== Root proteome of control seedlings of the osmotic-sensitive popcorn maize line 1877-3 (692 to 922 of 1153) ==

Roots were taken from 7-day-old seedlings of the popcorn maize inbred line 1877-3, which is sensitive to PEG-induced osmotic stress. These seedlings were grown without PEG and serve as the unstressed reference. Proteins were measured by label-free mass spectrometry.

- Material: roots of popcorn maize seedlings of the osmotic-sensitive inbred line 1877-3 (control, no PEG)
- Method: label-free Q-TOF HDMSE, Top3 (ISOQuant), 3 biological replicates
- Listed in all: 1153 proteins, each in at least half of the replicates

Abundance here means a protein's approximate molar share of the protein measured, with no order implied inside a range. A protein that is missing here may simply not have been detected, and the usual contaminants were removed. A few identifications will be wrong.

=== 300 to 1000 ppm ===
A0A804N6L9 (Alpha-galactosidase); asn3 (Asparagine synthetase [glutamine-hydrolyzing]); glossy8 (B-keto acyl reductase); K7UCH1 (CCT-theta); LOC100191154 (Proteasome subunit alpha type); LOC100191178 (GDSL esterase/lipase); LOC100191942 (Malic enzyme); LOC100192002 (Cation-transporting P-type ATPase C-terminal domain-containing protein); LOC100192105 (Peroxidase); LOC100192631 (Cytochrome P450 superfamily protein); LOC100193437 (Importin subunit alpha); LOC100193485 (26S proteasome non-ATPase regulatory subunit 11-like protein); LOC100217298 (Aldose 1-epimerase); LOC100272259 (Chaperonin CPN60-like 2 mitochondrial); LOC100272558 (Alpha/beta-Hydrolases superfamily protein); LOC100272870 (Acidic endochitinase); LOC100272983 (indole-3-glycerol-phosphate synthase); LOC100273217 (Alcohol dehydrogenase-like 2); LOC100273246 (V-type proton ATPase subunit C); LOC100273283 (Peroxidase).
LOC100273476 (X8 domain-containing protein); LOC100273498 (Omega-hydroxypalmitate O-feruloyl transferase); LOC100273729 (SOUL heme-binding family protein); LOC100274106 (argininosuccinate synthase); LOC100276029 (Succinate dehydrogenase10); LOC100276531 (Aminotransferase class I/classII domain-containing protein); LOC100279736 (GTP-binding protein SAR1A); LOC100279982 (Uncharacterized protein); LOC100280203 (Citrate synthase); LOC100280467 (Putative voltage-gated potassium channel subunit beta); LOC100280729 (FAS1 domain-containing protein); LOC100280779 (Aldehyde dehydrogenase); LOC100282220 (Proteasome subunit alpha type); LOC100282236 (4-aminobutyrate--pyruvate transaminase); LOC100282340 (Dirigent protein); LOC100282651 (Wound/stress protein); LOC100282837 (ATP synthase subunit O_ mitochondrial); LOC100283115 (Peptidyl-prolyl cis-trans isomerase); LOC100283595 (NADP-dependent oxidoreductase domain-containing protein); LOC100283635 (Strictosidine synthase).
LOC100283901 (Ras-related protein RABH1b); LOC100284266 (W2 domain-containing protein); LOC100285183 (Subtilisin-like protease); LOC100285769 (60S ribosomal protein L30); LOC100286245 (3-isopropylmalate dehydratase small subunit 2); LOC100384441 (Peroxidase); LOC100501537 (Glutamine amidotransferase domain-containing protein); LOC100502231 (Plasma membrane ATPase); LOC103626464 (GDSL esterase/lipase); LOC103635265 (Methylesterase 3); LOC103636016 (Carbamoyl-phosphate synthase large chain chloroplastic); LOC103641409 (Beta-glucosidase 17); LOC103641592 (Clp R domain-containing protein); LOC103647744 (V-type proton ATPase subunit H); LOC103649870 (Pectin acetylesterase); LOC103654182 (Nudix hydrolase 3); LOC107548102 (Peroxidase); LOC541847 (Glutathione S-transferase); LOC541977 (Fe2OG dioxygenase domain-containing protein); LOC542217 (Alpha-mannosidase).
LOC542221 (Nitrite/Sulfite reductase ferredoxin-like domain-containing protein); LOC542395 (Tubulin alpha chain); LOC542400 (Glutamine synthetase); LOC542401 (Glutamine synthetase); LOC732791 (Dehydrogenase E1 component domain-containing protein); lox4 (Lipoxygenase); P09004 (ATP synthase protein MI25); PFK (ATP-dependent 6-phosphofructokinase); RNRL1 (Ribonucleoside-diphosphate reductase); ZEAMMB73_Zm00001d002853 (Putative beta-D-xylosidase 6); ZEAMMB73_Zm00001d016697 (Germin-like protein); ZEAMMB73_Zm00001d017639 (Chitinase 1); ZEAMMB73_Zm00001d020343 (4-coumarate--CoA ligase); ZEAMMB73_Zm00001d023749 (Prolyl endopeptidase); ZEAMMB73_Zm00001d025286 (Cytochrome b-c1 complex subunit Rieske_ mitochondrial); ZEAMMB73_Zm00001d036570 (60S ribosomal protein L27); ZEAMMB73_Zm00001d037689 (Phosphotransferase); ZEAMMB73_Zm00001d042884 (Acyl-coenzyme A oxidase); ZEAMMB73_Zm00001d047910 (V-type proton ATPase subunit a); ZEAMMB73_Zm00001d052809 (Heat shock protein 90-5 chloroplastic).

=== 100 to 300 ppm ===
A0A804NRX6 (thioredoxin-dependent peroxiredoxin); A0A804PV74 (NADP-dependent oxidoreductase domain-containing protein); A0A804R3J8 (Pyruvate kinase); A0A804R818 (Calcium-dependent phosphotriesterase superfamily protein); A0A804R8A2 (Ubiquitin-like protease family profile domain-containing protein); AMADH2 (Aminoaldehyde dehydrogenase 2); AO2 (Indole-3-acetaldehyde oxidase); CYP71Z16 (Dolabradiene monooxygenase); LOC100191240 (Putative aldo-keto reductase 4); LOC100191362 (Reticulon-like protein); LOC100191365 (Pyruvate kinase); LOC100191418 (Putative beta-D-xylosidase 7); LOC100191453 (NADH dehydrogenase [ubiquinone] iron-sulfur protein 1 mitochondrial); LOC100191591 (Alkaline/neutral invertase); LOC100191631 (Beta-galactosidase); LOC100191977 (Argininosuccinate lyase).
LOC100192026 (Heparanase-like protein 1); LOC100192468 (quinol--cytochrome-c reductase); LOC100192586 (cinnamyl-alcohol dehydrogenase); LOC100192879 (26S proteasome non-ATPase regulatory subunit 8); LOC100192890 (transaldolase); LOC100193258 (60S ribosomal protein L27); LOC100193482 (glutamate-1-semialdehyde 2_1-aminomutase); LOC100193614 (Glutamate dehydrogenase); LOC100193663 (Malate dehydrogenase); LOC100193726 (Coatomer subunit gamma); LOC100193743 (Malate dehydrogenase); LOC100194050 (Phosphoenolpyruvate carboxylase family protein); LOC100194158 (Protein transport protein Sec24-like); LOC100216577 (Coatomer WD associated region domain-containing protein); LOC100216585 (Acireductone dioxygenase); LOC100216841 (Ribosomal protein L19).
LOC100216859 (Peroxidase); LOC100217058 (Translocon Sec61/SecY plug domain-containing protein); LOC100217241 (D-isomer specific 2-hydroxyacid dehydrogenase family protein); LOC100272249 (AP-4 complex subunit mu-1); LOC100272475 (Eukaryotic translation initiation factor 3 subunit C); LOC100272570 (Oxysterol-binding protein-related protein 3B); LOC100272642 (Serine/threonine-protein phosphatase); LOC100272649 (acid phosphatase); LOC100272740 (Proline iminopeptidase); LOC100272772 (monodehydroascorbate reductase (NADH)); LOC100272777 (3-hydroxyisobutyryl-CoA hydrolase); LOC100272886 (Eukaryotic translation initiation factor 3 subunit F); LOC100273043 (Glycosyltransferase); LOC100273202 (Carboxypeptidase); LOC100273215 (Metal-dependent protein hydrolase); LOC100273428 (Malate dehydrogenase).
LOC100273441 (arginine--tRNA ligase); LOC100273774 (isoleucine--tRNA ligase); LOC100273907 (Lysine--tRNA ligase); LOC100274298 (UDP-arabinopyranose mutase); LOC100274416 (V-type proton ATPase subunit C); LOC100274483 (Dihydrolipoamide acetyltransferase component of pyruvate dehydrogenase complex); LOC100279222 (PABS domain-containing protein); LOC100279373 (Dihydrolipoamide acetyltransferase component of pyruvate dehydrogenase complex); LOC100279462 (C2 domain-containing protein); LOC100279713 (Neutral ceramidase); LOC100279874 (Protein transport protein SEC31 homolog B); LOC100279948 (Beta-galactosidase); LOC100280071 (Beta-glucosidase); LOC100280296 (glucose-6-phosphate 1-epimerase); LOC100280503 (eIF3h C-terminal domain-containing protein); LOC100280512 (B5 domain-containing protein).
LOC100280914 (NAD(P)H dehydrogenase (quinone)); LOC100280970 (Alpha-galactosidase); LOC100281089 (4-coumarate--CoA ligase); LOC100281485 (asparagine--tRNA ligase); LOC100281532 (Phenylalanine ammonia-lyase); LOC100282053 (S-formylglutathione hydrolase); LOC100282167 (rRNA 2'-O-methyltransferase fibrillarin); LOC100282332 (Vacuolar protein sorting 26); LOC100282503 (Lactate/malate dehydrogenase N-terminal domain-containing protein); LOC100282632 (Homoserine dehydrogenase); LOC100282878 (Diphosphomevalonate decarboxylase); LOC100283243 (O-methyltransferase family protein); LOC100283376 (3-isopropylmalate dehydrogenase); LOC100283417 (peptidylprolyl isomerase); LOC100283462 (FAD dependent oxidoreductase domain-containing protein); LOC100283778 (RRM domain-containing protein).
LOC100283919 (4-hydroxy-4-methyl-2-oxoglutarate aldolase); LOC100284217 (Gibberellin receptor GID1L2); LOC100284233 (AAA+ ATPase domain-containing protein); LOC100284317 (Glucose-6-phosphate 1-dehydrogenase); LOC100284394 (Glutamate decarboxylase); LOC100284565 (Stem 28 kDa glycoprotein); LOC100284700 (PCI domain-containing protein); LOC100284826 (succinate--CoA ligase (ADP-forming)); LOC100286003 (Heat shock protein 90-6 mitochondrial); LOC100286124 (dynamin GTPase); LOC100304373 (4-coumarate--CoA ligase); LOC100381602 (Nucleoside diphosphate kinase); LOC100381766 (V-type proton ATPase subunit a); LOC100382048 (Transmembrane protein 214-A); LOC100382103 (26S proteasome non-ATPase regulatory subunit 12 homolog B); LOC100382295 (UTP--glucose-1-phosphate uridylyltransferase).
LOC100382548 (DUF985 domain-containing protein); LOC100383421 (Glucose-6-phosphate 1-dehydrogenase); LOC100383492 (alpha-amylase); LOC100383873 (Cullin-associated NEDD8-dissociated protein 1); LOC100384028 (Sucrose-phosphate synthase); LOC100501272 (Phospho-2-dehydro-3-deoxyheptonate aldolase); LOC100501865 (phosphoribosylaminoimidazole carboxylase); LOC100502333 (Putative acyl-CoA dehydrogenase IBR3); LOC100856942 (Thioredoxin); LOC101202696 (Thiolase1); LOC103630226 (UDP-glucuronate decarboxylase); LOC103632137 (Nitrile-specifier protein 5); LOC103639463 (Mitochondrial outer membrane protein porin 2); LOC103643902 (Exportin-2); LOC103644149 (rRNA N-glycosidase); LOC103646212 (Adenosine kinase).
LOC103647611 (Cytochrome P450 71A26); LOC103649588 (EF-hand domain-containing protein); LOC103651370 (Ubiquitin-conjugating enzyme E2 36); LOC103654004 (Enhancer of mRNA-decapping protein 4); LOC103654957 (beta-glucosidase); LOC541834 (Glutathione S-transferase); LOC542055 (Glutathione synthetase); LOC542113 (Nucleosome assembly protein 1); LOC542583 (NADP-dependent glyceraldehyde-3-phosphate dehydrogenase); LOC542748 (Thioesterase family protein_ mRNA); LOC542749 (Annexin); LOC606412 (protein disulfide-isomerase); PAD1 (Proteasome subunit alpha type); PDIL2-1 (protein disulfide-isomerase); PER1 (1-Cys peroxiredoxin PER1); PFP-ALPHA (Pyrophosphate--fructose 6-phosphate 1-phosphotransferase subunit alpha).
THI1-2 (Thiamine thiazole synthase 2, chloroplastic); TIF3A1 (Eukaryotic translation initiation factor 3 subunit A); ZEAMMB73_Zm00001d003186 (DUF642 domain-containing protein); ZEAMMB73_Zm00001d004960 (2-isopropylmalate synthase); ZEAMMB73_Zm00001d005909 (Gibberellin receptor GID1L2); ZEAMMB73_Zm00001d006725 (Eukaryotic peptide chain release factor subunit 1-1); ZEAMMB73_Zm00001d010500 (ERBB-3 BINDING PROTEIN 1); ZEAMMB73_Zm00001d011649 (Glycosyltransferase); ZEAMMB73_Zm00001d013076 (60S ribosomal protein L4-1); ZEAMMB73_Zm00001d014093 (acetyl-CoA C-acyltransferase); ZEAMMB73_Zm00001d018639 (alanine transaminase); ZEAMMB73_Zm00001d024281 (Polyamine oxidase1); ZEAMMB73_Zm00001d032010 (26S proteasome non-ATPase regulatory subunit 3 homolog A); ZEAMMB73_Zm00001d032224 (Dihydrolipoamide acetyltransferase component of pyruvate dehydrogenase complex); ZEAMMB73_Zm00001d035761 (Peptidyl-prolyl cis-trans isomerase); ZEAMMB73_Zm00001d037205 (Protein EXORDIUM).
ZEAMMB73_Zm00001d038741 (Pistil-specific extensin-like protein); ZEAMMB73_Zm00001d039411 (Coatomer subunit alpha); ZEAMMB73_Zm00001d039748 (Pollen Ole e 1 allergen and extensin family protein); ZEAMMB73_Zm00001d044648 (non-reducing end alpha-L-arabinofuranosidase); ZEAMMB73_Zm00001d047603 (Adenylosuccinate lyase); ZEAMMB73_Zm00001d048080 (Glucosidase II subunit alpha); ZEAMMB73_Zm00001d053107 (Tyrosine aminotransferase).